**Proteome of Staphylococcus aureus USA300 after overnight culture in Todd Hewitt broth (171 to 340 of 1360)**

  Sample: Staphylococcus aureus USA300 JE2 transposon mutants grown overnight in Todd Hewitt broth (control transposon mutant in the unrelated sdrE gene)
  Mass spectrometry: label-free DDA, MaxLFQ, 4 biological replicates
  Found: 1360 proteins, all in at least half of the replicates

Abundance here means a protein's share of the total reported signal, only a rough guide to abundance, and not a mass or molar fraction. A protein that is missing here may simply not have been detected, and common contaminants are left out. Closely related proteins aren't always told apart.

{"gene": "xpt", "accession": "Q2FJM8", "description": "Xanthine phosphoribosyltransferase", "abundance (ppm)": 1300}
{"gene": "rpsP", "accession": "Q2FHK0", "description": "Small ribosomal subunit protein bS16", "abundance (ppm)": 1300}
{"gene": "SAUSA300_1904", "accession": "A0A0H2XG38", "description": "Uncharacterized protein", "abundance (ppm)": 1300}
{"gene": "valS", "accession": "Q2FG72", "description": "Valine--tRNA ligase", "abundance (ppm)": 1200}
{"gene": "SAUSA300_0790", "accession": "A0A0H2XJ60", "description": "Putative arsenate reductase", "abundance (ppm)": 1200}
{"gene": "SAUSA300_2359", "accession": "A0A0H2XK42", "description": "Amino acid ABC transporter, amino acid-binding protein", "abundance (ppm)": 1200}
{"gene": "SAUSA300_1788", "accession": "A0A0H2XJW7", "description": "YtxH domain-containing protein", "abundance (ppm)": 1200}
{"gene": "SAUSA300_0067", "accession": "A0A0H2XKH6", "description": "Universal stress protein family", "abundance (ppm)": 1200}
{"gene": "hutU", "accession": "A0A0H2XDW3", "description": "Urocanate hydratase", "abundance (ppm)": 1200}
{"gene": "rnj2", "accession": "Q2FHG3", "description": "Ribonuclease J 2", "abundance (ppm)": 1200}
{"gene": "rplO", "accession": "Q2FEQ8", "description": "Large ribosomal subunit protein uL15", "abundance (ppm)": 1200}
{"gene": "deoD", "accession": "A0A0H2XEF6", "description": "Purine nucleoside phosphorylase DeoD-type", "abundance (ppm)": 1200}
{"gene": "rpsH", "accession": "Q2FEQ3", "description": "Small ribosomal subunit protein uS8", "abundance (ppm)": 1200}
{"gene": "glpK", "accession": "Q2FHD9", "description": "Glycerol kinase", "abundance (ppm)": 1200}
{"gene": "ileS", "accession": "Q2FHP4", "description": "Isoleucine--tRNA ligase", "abundance (ppm)": 1100}
{"gene": "deoB", "accession": "Q2FKC0", "description": "Phosphopentomutase", "abundance (ppm)": 1100}
{"gene": "SAUSA300_0129", "accession": "A0A0H2XIT3", "description": "Acetoin(Diacetyl) reductase", "abundance (ppm)": 1100}
{"gene": "rplT", "accession": "Q2FG58", "description": "Large ribosomal subunit protein bL20", "abundance (ppm)": 1100}
{"gene": "rplV", "accession": "Q2FEP4", "description": "Large ribosomal subunit protein uL22", "abundance (ppm)": 1100}
{"gene": "glyA", "accession": "Q2FF15", "description": "Serine hydroxymethyltransferase", "abundance (ppm)": 1100}
{"gene": "rpsK", "accession": "Q2FER4", "description": "Small ribosomal subunit protein uS11", "abundance (ppm)": 1100}
{"gene": "infC", "accession": "Q2FG56", "description": "Translation initiation factor IF-3", "abundance (ppm)": 1100}
{"gene": "srrA", "accession": "A0A0H2XI68", "description": "Staphylococcal respiratory response protein, SrrA", "abundance (ppm)": 1100}
{"gene": "HMPREF0776_0101", "accession": "A0A0E1VP51", "description": "65 kDa membrane protein", "abundance (ppm)": 1100}
{"gene": "asnS", "accession": "Q2FGY6", "description": "Asparagine--tRNA ligase", "abundance (ppm)": 1100}
{"gene": "SAUSA300_2257", "accession": "A0A0H2XKB1", "description": "DUF1641 domain-containing protein", "abundance (ppm)": 1100}
{"gene": "rplL", "accession": "Q2FJA0", "description": "Large ribosomal subunit protein bL12", "abundance (ppm)": 1000}
{"gene": "rplJ", "accession": "Q2FJA1", "description": "Large ribosomal subunit protein uL10", "abundance (ppm)": 1000}
{"gene": "sufD", "accession": "A0A0H2XGY0", "description": "FeS assembly protein SufD", "abundance (ppm)": 1000}
{"gene": "rnj1", "accession": "Q2FHZ1", "description": "Ribonuclease J 1", "abundance (ppm)": 1000}
{"gene": "groES", "accession": "Q2FF94", "description": "Co-chaperonin GroES", "abundance (ppm)": 1000}
{"gene": "mepA", "accession": "Q2FJS9", "description": "Multidrug export protein MepA", "abundance (ppm)": 1000}
{"gene": "efp", "accession": "Q2FGJ3", "description": "Elongation factor P", "abundance (ppm)": 1000}
{"gene": "qoxA", "accession": "Q2FI17", "description": "Probable quinol oxidase subunit 2", "abundance (ppm)": 1000}
{"gene": "argS", "accession": "Q2FJ29", "description": "Arginine--tRNA ligase", "abundance (ppm)": 990}
{"gene": "SAUSA300_1863", "accession": "A0A0H2XI52", "description": "YtxH domain-containing protein", "abundance (ppm)": 980}
{"gene": "pfkA", "accession": "A8Z2L4", "description": "ATP-dependent 6-phosphofructokinase", "abundance (ppm)": 980}
{"gene": "metS", "accession": "A0A0H2XID2", "description": "Methionine--tRNA ligase", "abundance (ppm)": 980}
{"gene": "tpx", "accession": "A0A0H2XHL5", "description": "Thiol peroxidase", "abundance (ppm)": 970}
{"gene": "SAUSA300_1318", "accession": "A0A0H2XI23", "description": "DegV family protein", "abundance (ppm)": 960}
{"gene": "rplQ", "accession": "Q2FER6", "description": "Large ribosomal subunit protein bL17", "abundance (ppm)": 960}
{"gene": "zwf", "accession": "A0A0H2XEQ2", "description": "Glucose-6-phosphate 1-dehydrogenase", "abundance (ppm)": 960}
{"gene": "SAUSA300_2447", "accession": "A0A0H2XE56", "description": "DUF2188 domain-containing protein", "abundance (ppm)": 960}
{"gene": "rplK", "accession": "Q2FJA3", "description": "Large ribosomal subunit protein uL11", "abundance (ppm)": 960}
{"gene": "rpoY", "accession": "Q2FHZ0", "description": "DNA-directed RNA polymerase subunit epsilon", "abundance (ppm)": 950}
{"gene": "pbp2", "accession": "A0A0H2XI32", "description": "Penicillin binding protein 2", "abundance (ppm)": 950}
{"gene": "HMPREF0776_0019", "accession": "A0A0H2XI24", "description": "Thermophilic metalloprotease (M29)", "abundance (ppm)": 930}
{"gene": "alaS", "accession": "Q2FGA8", "description": "Alanine--tRNA ligase", "abundance (ppm)": 930}
{"gene": "rpsT", "accession": "Q2FGD8", "description": "Small ribosomal subunit protein bS20", "abundance (ppm)": 910}
{"gene": "rplN", "accession": "Q2FEP9", "description": "Large ribosomal subunit protein uL14", "abundance (ppm)": 890}
{"gene": "recA", "accession": "A8Z1V6", "description": "Protein RecA", "abundance (ppm)": 890}
{"gene": "SAUSA300_0822", "accession": "Q2FIF6", "description": "Iron-sulfur cluster assembly SufBD family protein SAUSA300_0822", "abundance (ppm)": 890}
{"gene": "SAUSA300_1119", "accession": "Q2FHL2", "description": "Uncharacterized protein SAUSA300_1119", "abundance (ppm)": 880}
{"gene": "SAUSA300_1683", "accession": "A0A0H2XI85", "description": "Chorismate mutase/phospho-2-dehydro-3-deoxyheptonate aldolase", "abundance (ppm)": 880}
{"gene": "rpsI", "accession": "Q2FES2", "description": "Small ribosomal subunit protein uS9", "abundance (ppm)": 880}
{"gene": "putA", "accession": "A0A0H2XHP8", "description": "Proline dehydrogenase", "abundance (ppm)": 880}
{"gene": "SAUSA300_1648", "accession": "A0A0H2XH21", "description": "Putative NADP-dependent malic enzyme", "abundance (ppm)": 850}
{"gene": "clpX", "accession": "Q2FG62", "description": "ATP-dependent Clp protease ATP-binding subunit ClpX", "abundance (ppm)": 850}
{"gene": "rplC", "accession": "Q2FEN9", "description": "Large ribosomal subunit protein uL3", "abundance (ppm)": 850}
{"gene": "SAUSA300_1006", "accession": "Q2FHX4", "description": "UPF0637 protein SAUSA300_1006", "abundance (ppm)": 840}
{"gene": "purB", "accession": "Q2FFI7", "description": "Adenylosuccinate lyase", "abundance (ppm)": 840}
{"gene": "rpoD", "accession": "A0A0H2XKA5", "description": "RNA polymerase sigma factor SigA", "abundance (ppm)": 830}
{"gene": "rplD", "accession": "Q2FEP0", "description": "Large ribosomal subunit protein uL4", "abundance (ppm)": 830}
{"gene": "rplW", "accession": "Q2FEP1", "description": "Large ribosomal subunit protein uL23", "abundance (ppm)": 820}
{"gene": "SAUSA300_0912", "accession": "A0A0H2XIJ1", "description": "Enoyl-[acyl-carrier-protein] reductase", "abundance (ppm)": 810}
{"gene": "crr", "accession": "A0A0H2XJ98", "description": "PTS system, glucose-specific IIA component", "abundance (ppm)": 810}
{"gene": "SAUSA300_1590", "accession": "A0A0H2XKG5", "description": "GTP pyrophosphokinase", "abundance (ppm)": 800}
{"gene": "dat", "accession": "A0A0H2XHU6", "description": "D-alanine aminotransferase", "abundance (ppm)": 790}
{"gene": "tarI1", "accession": "Q2FK15", "description": "Ribitol-5-phosphate cytidylyltransferase 1", "abundance (ppm)": 790}
{"gene": "fabG", "accession": "A0A0H2XJC9", "description": "3-oxoacyl-(Acyl-carrier-protein) reductase", "abundance (ppm)": 790}
{"gene": "fabF", "accession": "A0A0H2XJF4", "description": "3-oxoacyl-[acyl-carrier-protein] synthase 2", "abundance (ppm)": 790}
{"gene": "sbi", "accession": "Q2FE79", "description": "Immunoglobulin-binding protein Sbi", "abundance (ppm)": 780}
{"gene": "SAUSA300_1285", "accession": "A0A0H2XGG6", "description": "ABC transporter, ATP-binding protein", "abundance (ppm)": 780}
{"gene": "ald2", "accession": "Q2FG29", "description": "Alanine dehydrogenase 2", "abundance (ppm)": 770}
{"gene": "carB", "accession": "Q2FHN5", "description": "Carbamoyl phosphate synthase large chain", "abundance (ppm)": 770}
{"gene": "SAUSA300_0630", "accession": "A0A0H2XKC5", "description": "ABC transporter, ATP-binding protein", "abundance (ppm)": 770}
{"gene": "rplP", "accession": "Q2FEP6", "description": "Large ribosomal subunit protein uL16", "abundance (ppm)": 770}
{"gene": "SAUSA300_2462", "accession": "Q2FDY2", "description": "Putative NAD(P)H nitroreductase SAUSA300_2462", "abundance (ppm)": 770}
{"gene": "trxA", "accession": "Q2FHT6", "description": "Thioredoxin", "abundance (ppm)": 760}
{"gene": "SAUSA300_2484", "accession": "A0A0H2XFD1", "description": "Hydroxymethylglutaryl-CoA synthase", "abundance (ppm)": 760}
{"gene": "pyrH", "accession": "Q2FHI0", "description": "Uridylate kinase", "abundance (ppm)": 760}
{"gene": "rocF", "accession": "A0A0H2XH65", "description": "Arginase", "abundance (ppm)": 760}
{"gene": "polA", "accession": "A0A0H2XGR4", "description": "DNA polymerase I", "abundance (ppm)": 750}
{"gene": "SAUSA300_1652", "accession": "A0A0H2XFW2", "description": "UspA domain-containing protein", "abundance (ppm)": 750}
{"gene": "SAUSA300_2453", "accession": "A0A0H2XHT0", "description": "ABC transporter, ATP-binding protein", "abundance (ppm)": 750}
{"gene": "rpsJ", "accession": "Q2FEN8", "description": "Small ribosomal subunit protein uS10", "abundance (ppm)": 750}
{"gene": "proC", "accession": "A0A0H2XGB3", "description": "Pyrroline-5-carboxylate reductase", "abundance (ppm)": 750}
{"gene": "SAUSA300_1729", "accession": "A0A0H2XHD3", "description": "NERD domain-containing protein", "abundance (ppm)": 750}
{"gene": "SAUSA300_0070", "accession": "A0A0H2XHZ1", "description": "Putative lysophospholipase", "abundance (ppm)": 750}
{"gene": "SAUSA300_1792", "accession": "A0A0H2XGS8", "description": "YhaN AAA domain-containing protein", "abundance (ppm)": 740}
{"gene": "femB", "accession": "A0A0H2XHG6", "description": "Methicillin resistance protein FemB", "abundance (ppm)": 740}
{"gene": "gpmI", "accession": "A0A0H2XHC4", "description": "2,3-bisphosphoglycerate-independent phosphoglycerate mutase", "abundance (ppm)": 740}
{"gene": "cysS", "accession": "Q2FJB0", "description": "Cysteine--tRNA ligase", "abundance (ppm)": 740}
{"gene": "gpsB", "accession": "Q2FGZ4", "description": "Cell cycle protein GpsB", "abundance (ppm)": 730}
{"gene": "proS", "accession": "Q2FHH5", "description": "Proline--tRNA ligase", "abundance (ppm)": 720}
{"gene": "SAUSA300_0672", "accession": "A0A0H2XDE4", "description": "Transcriptional regulator, MarR family", "abundance (ppm)": 720}
{"gene": "rpmC", "accession": "A8Z349", "description": "Large ribosomal subunit protein uL29", "abundance (ppm)": 720}
{"gene": "atpC", "accession": "Q2FF25", "description": "ATP synthase epsilon chain", "abundance (ppm)": 720}
{"gene": "hemL1", "accession": "Q2FG69", "description": "Glutamate-1-semialdehyde 2,1-aminomutase 1", "abundance (ppm)": 710}
{"gene": "qoxB", "accession": "Q2FI18", "description": "Probable quinol oxidase subunit 1", "abundance (ppm)": 700}
{"gene": "epiF", "accession": "A0A0H2XGC6", "description": "Lantibiotic epidermin immunity protein F", "abundance (ppm)": 690}
{"gene": "SAUSA300_0786", "accession": "Q2FIJ2", "description": "Organic hydroperoxide resistance protein-like", "abundance (ppm)": 690}
{"gene": "pyrG", "accession": "Q2FF01", "description": "CTP synthase", "abundance (ppm)": 680}
{"gene": "folE2", "accession": "Q2FJ74", "description": "GTP cyclohydrolase FolE2", "abundance (ppm)": 680}
{"gene": "SAUSA300_0226", "accession": "A0A0H2XFB6", "description": "3-hydroxyacyl-CoA dehydrogenase", "abundance (ppm)": 680}
{"gene": "obg", "accession": "Q2FG83", "description": "GTPase Obg", "abundance (ppm)": 680}
{"gene": "murA", "accession": "A0A0H2XGP3", "description": "UDP-N-acetylglucosamine 1-carboxyvinyltransferase", "abundance (ppm)": 680}
{"gene": "atpF", "accession": "Q2FF20", "description": "ATP synthase subunit b", "abundance (ppm)": 680}
{"gene": "SAUSA300_1688", "accession": "A0A0H2XIH7", "description": "Phenylalanine--tRNA ligase beta subunit", "abundance (ppm)": 680}
{"gene": "HMPREF0776_1739", "accession": "A0A0H2XES4", "description": "Ribonucleoside-diphosphate reductase", "abundance (ppm)": 670}
{"gene": "SAUSA300_1787", "accession": "A0A0H2XH57", "description": "HIT family protein", "abundance (ppm)": 670}
{"gene": "atpG", "accession": "A8YY71", "description": "ATP synthase gamma chain", "abundance (ppm)": 670}
{"gene": "SAUSA300_0177", "accession": "A0A0H2XHB0", "description": "Acyl-CoA dehydrogenase", "abundance (ppm)": 670}
{"gene": "gyrA", "accession": "Q2FKQ0", "description": "DNA gyrase subunit A", "abundance (ppm)": 670}
{"gene": "dltA", "accession": "Q2FIE3", "description": "D-alanine--D-alanyl carrier protein ligase", "abundance (ppm)": 660}
{"gene": "rplS", "accession": "Q2FHJ7", "description": "Large ribosomal subunit protein bL19", "abundance (ppm)": 640}
{"gene": "SAUSA300_1261", "accession": "A0A0H2XI69", "description": "Putative glutamyl aminopeptidase", "abundance (ppm)": 640}
{"gene": "rsbW", "accession": "Q2FF59", "description": "Serine-protein kinase RsbW", "abundance (ppm)": 640}
{"gene": "ribH", "accession": "Q2FFX3", "description": "6,7-dimethyl-8-ribityllumazine synthase", "abundance (ppm)": 640}
{"gene": "SAUSA300_1969", "accession": "A0A0H2XG68", "description": "Phi77 ORF011-like protein, phage transcriptional repressor", "abundance (ppm)": 640}
{"gene": "pta", "accession": "A0A0H2XHL4", "description": "Phosphate acetyltransferase", "abundance (ppm)": 630}
{"gene": "pnbA", "accession": "A0A0H2XHF0", "description": "Carboxylic ester hydrolase", "abundance (ppm)": 620}
{"gene": "def", "accession": "A0A0H2XIK0", "description": "Peptide deformylase", "abundance (ppm)": 620}
{"gene": "ddl", "accession": "Q2FF43", "description": "D-alanine--D-alanine ligase", "abundance (ppm)": 620}
{"gene": "rpmE2", "accession": "Q2FF08", "description": "Large ribosomal subunit protein bL31B", "abundance (ppm)": 610}
{"gene": "esxA", "accession": "A0A0H2XI99", "description": "Type VII secretion system extracellular protein A", "abundance (ppm)": 610}
{"gene": "SAUSA300_2327", "accession": "A0A0H2XJH3", "description": "Pyridoxamine 5'-phosphate oxidase N-terminal domain-containing protein", "abundance (ppm)": 610}
{"gene": "hutG", "accession": "Q2FEG2", "description": "Formimidoylglutamase", "abundance (ppm)": 610}
{"gene": "SAUSA300_1856", "accession": "A0A0H2XHR8", "description": "DJ-1/PfpI domain-containing protein", "abundance (ppm)": 600}
{"gene": "nusA", "accession": "A0A0H2XEX6", "description": "Transcription termination/antitermination protein NusA", "abundance (ppm)": 600}
{"gene": "SAUSA300_1086", "accession": "A0A0H2XER6", "description": "Putative cell-division initiation protein", "abundance (ppm)": 590}
{"gene": "prs", "accession": "A0A0H2XHB4", "description": "Ribose-phosphate pyrophosphokinase", "abundance (ppm)": 590}
{"gene": "SAUSA300_0114", "accession": "A0A0H2XHA2", "description": "Staphylococcal accessory regulator", "abundance (ppm)": 580}
{"gene": "femX", "accession": "Q2FEM9", "description": "Lipid II:glycine glycyltransferase", "abundance (ppm)": 580}
{"gene": "tyrS", "accession": "Q2FG09", "description": "Tyrosine--tRNA ligase", "abundance (ppm)": 570}
{"gene": "spxA", "accession": "A0A0H2XFF6", "description": "Regulatory protein Spx", "abundance (ppm)": 570}
{"gene": "SAUSA300_1491", "accession": "A0A0H2XHB5", "description": "Proline dipeptidase", "abundance (ppm)": 560}
{"gene": "SAUSA300_1844", "accession": "A0A0H2XHS7", "description": "Bacterioferritin comigratory protein", "abundance (ppm)": 560}
{"gene": "metE", "accession": "Q2FJQ7", "description": "5-methyltetrahydropteroyltriglutamate--homocysteine methyltransferase", "abundance (ppm)": 560}
{"gene": "rny", "accession": "Q2FHF2", "description": "Ribonuclease Y", "abundance (ppm)": 560}
{"gene": "SAUSA300_0982", "accession": "A0A0H2XEX3", "description": "DUF697 domain-containing protein", "abundance (ppm)": 560}
{"gene": "rpmA", "accession": "Q2FG82", "description": "Large ribosomal subunit protein bL27", "abundance (ppm)": 550}
{"gene": "thiD", "accession": "A0A0H2XGZ0", "description": "Phosphomethylpyrimidine kinase", "abundance (ppm)": 550}
{"gene": "SAUSA300_2130", "accession": "Q2FEW1", "description": "Probable uridylyltransferase SAUSA300_2130", "abundance (ppm)": 550}
{"gene": "SAUSA300_2542", "accession": "A0A0H2XHR6", "description": "Putative AMP-binding enzyme", "abundance (ppm)": 550}
{"gene": "ampA", "accession": "A0A0H2XDZ4", "description": "Cytosol aminopeptidase", "abundance (ppm)": 540}
{"gene": "dnaJ", "accession": "Q2FGE4", "description": "Chaperone protein DnaJ", "abundance (ppm)": 530}
{"gene": "greA", "accession": "Q2FGB6", "description": "Transcription elongation factor GreA", "abundance (ppm)": 530}
{"gene": "SAUSA300_2100", "accession": "A0A0H2XJU8", "description": "Lytic regulatory protein", "abundance (ppm)": 530}
{"gene": "hutI", "accession": "Q2FEG6", "description": "Imidazolonepropionase", "abundance (ppm)": 530}
{"gene": "SAUSA300_1229", "accession": "A0A0H2XJP7", "description": "Hydrolase, haloacid dehalogenase-like family", "abundance (ppm)": 530}
{"gene": "nusG", "accession": "A0A0H2XEI4", "description": "Transcription termination/antitermination protein NusG", "abundance (ppm)": 520}
{"gene": "SAUSA300_1911", "accession": "A0A0H2XHM2", "description": "ABC transporter, ATP-binding protein", "abundance (ppm)": 520}
{"gene": "rpsQ", "accession": "Q2FEP8", "description": "Small ribosomal subunit protein uS17", "abundance (ppm)": 520}
{"gene": "gyrB", "accession": "Q2FKQ1", "description": "DNA gyrase subunit B", "abundance (ppm)": 520}
{"gene": "SAUSA300_0992", "accession": "A0A0H2XIX8", "description": "Putative lipoprotein", "abundance (ppm)": 520}
{"gene": "SAUSA300_0841", "accession": "A0A0H2XK09", "description": "Type II NADH:quinone oxidoreductase", "abundance (ppm)": 520}
{"gene": "SAUSA300_1299", "accession": "Q2FH32", "description": "TelA-like protein SAUSA300_1299", "abundance (ppm)": 520}
{"gene": "murP", "accession": "Q2FK70", "description": "PTS system MurNAc-GlcNAc-specific EIIBC component", "abundance (ppm)": 520}
{"gene": "mtlD", "accession": "Q2FEX4", "description": "Mannitol-1-phosphate 5-dehydrogenase", "abundance (ppm)": 520}
{"gene": "SAUSA300_1223", "accession": "A0A0H2XHQ5", "description": "NERD domain-containing protein", "abundance (ppm)": 510}
{"gene": "luxS", "accession": "Q2FEZ4", "description": "S-ribosylhomocysteine lyase", "abundance (ppm)": 510}
{"gene": "SAUSA300_2517", "accession": "A0A0H2XGH4", "description": "Amidohydrolase family protein", "abundance (ppm)": 510}
{"gene": "aldA2", "accession": "A0A0H2XFU7", "description": "Aldehyde dehydrogenase", "abundance (ppm)": 510}
{"gene": "fabZ", "accession": "Q2FF28", "description": "3-hydroxyacyl-[acyl-carrier-protein] dehydratase FabZ", "abundance (ppm)": 510}
{"gene": "SAUSA300_1448", "accession": "A0A0H2XGT2", "description": "Transcriptional regulator, Fur family", "abundance (ppm)": 510}
{"gene": "SAUSA300_1691", "accession": "A0A0H2XJ82", "description": "Glutamyl-aminopeptidase", "abundance (ppm)": 500}
{"gene": "nadE", "accession": "Q2FFI3", "description": "NH(3)-dependent NAD(+) synthetase", "abundance (ppm)": 490}
{"gene": "ipdC", "accession": "A0A0H2XEM7", "description": "Indole-3-pyruvate decarboxylase", "abundance (ppm)": 490}
{"gene": "crtP", "accession": "Q2FDU3", "description": "4,4'-diaponeurosporene oxygenase", "abundance (ppm)": 490}